**AMB antimetabolite synthetase AmbB (ambB) in Pseudomonas aeruginosa**

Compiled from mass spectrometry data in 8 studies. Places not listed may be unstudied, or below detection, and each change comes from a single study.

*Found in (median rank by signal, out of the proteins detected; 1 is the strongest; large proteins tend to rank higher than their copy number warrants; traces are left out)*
• cultured cells (Pseudomonas aeruginosa with Pseudomonas phage WCHPA-P1): rank 1400 of 3400 (1 study)
• cultured cells: rank 1400 of 2800 (7 studies, 670 to 1600)
• cultured cells (Pseudomonas aeruginosa with Pseudomonas phage phiKZ): rank 1700 of 3300 (1 study)